Drosophila melanogaster Gdh (Glutamate dehydrogenase, mitochondrial)

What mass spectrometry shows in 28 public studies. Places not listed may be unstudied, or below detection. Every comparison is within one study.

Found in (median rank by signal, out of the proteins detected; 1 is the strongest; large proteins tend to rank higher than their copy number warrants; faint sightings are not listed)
* head	#24 of 4600 (4 studies, 22 to 91)
* prepupa	#100 of 6900 (1 study)
* flight muscle	#58 of 2200 (1 study)
* midgut	#56 of 1400 (3 studies, 48 to 150)
* larva	#120 of 5100 (2 studies, 54 to 180)
* whole body	#110 of 2500 (4 studies, 52 to 150)
* testis	#220 of 5700 (1 study)
* female reproductive tract	#260 of 1700 (1 study)
* embryo	#270 of 1600 (1 study)
* trachea	#220 of 700 (1 study)
* male accessory gland	#550 of 1500 (1 study)
* S2 cells (Drosophila melanogaster with Cricket paralysis virus)	#810 of 1400 (1 study)
* S2 cells	#810 of 1400 (1 study)
* S2R+ cells	#1900 of 4200 (1 study)
* preblastoderm embryo extract	#1600 of 2500 (1 study)

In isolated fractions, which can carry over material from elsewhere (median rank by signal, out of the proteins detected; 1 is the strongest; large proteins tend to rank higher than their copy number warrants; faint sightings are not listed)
* ovarian somatic cells, chromatin	#52 of 690 (1 study)
* Kc167 cells, nucleus	#160 of 3600 (1 study)
* L2-4 cells, soluble nuclear extract	#450 of 3800 (1 study)
* embryo, nucleus	#480 of 3600 (1 study)
* L2-4 cells, membranes	#590 of 3900 (1 study)
* L2-4 cells, chromatin	#650 of 3400 (1 study)
* brain, mitochondria	#540 of 2000 (1 study)
* S2 cells, lipid droplets	#890 of 4100 (1 study)

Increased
* fat body of third instar Drosophila melanogaster larvae; POLγ exonuclease-deficient mtDNA mutator vs tamas wild-type control: 1.5x (n=4)
* dissected guts of adult female Drosophila melanogaster; P. entomophila infection (16 h) vs uninfected: 2x (n=5)

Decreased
* indirect flight muscles of adult Drosophila melanogaster; salm knockdown vs wild type: 2.2x (n=2)
* Drosophila S2R+ cells; Virilizer knockdown vs lacZ control knockdown: 1.6x (n=4)

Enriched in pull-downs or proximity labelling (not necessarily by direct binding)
* anti-FLAG pull-downs from Drosophila melanogaster OSCs expressing Shu-FLAG vs anti-FLAG pull-downs from Drosophila melanogaster OSCs expressing luciferase-FLAG; Shu-FLAG pull-down vs luciferase-FLAG pull-down: 3.7x (n=3)

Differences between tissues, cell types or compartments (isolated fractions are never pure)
* Drosophila melanogaster; jump muscle vs flight muscle: 2.6x lower (n=2)